**Plasmodium falciparum AQP (Aquaglyceroporin)**

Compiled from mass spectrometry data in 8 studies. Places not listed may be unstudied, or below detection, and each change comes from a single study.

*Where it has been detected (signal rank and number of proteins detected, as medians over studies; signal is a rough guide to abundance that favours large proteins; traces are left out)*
- cultured cells | rank 73 of 3500 (3 studies, 58 to 160)
- stage V gametocytes | rank 61 of 2300 (1 study)
- gametocytes | rank 82 of 3300 (2 studies, 12 to 150)
- ookinetes | rank 160 of 1400 (1 study)
- asexual blood stage (Plasmodium falciparum with Homo sapiens) | rank 330 of 5900 (1 study)

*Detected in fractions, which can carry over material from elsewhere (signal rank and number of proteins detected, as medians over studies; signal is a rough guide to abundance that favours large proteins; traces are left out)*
- gametocytes, 25-35% sucrose fraction | rank 3 of 1600 (1 study)
- gametocytes, 35-45% sucrose fraction | rank 8 of 1700 (1 study)
- gametocytes, 45-60% sucrose fraction | rank 15 of 1700 (1 study)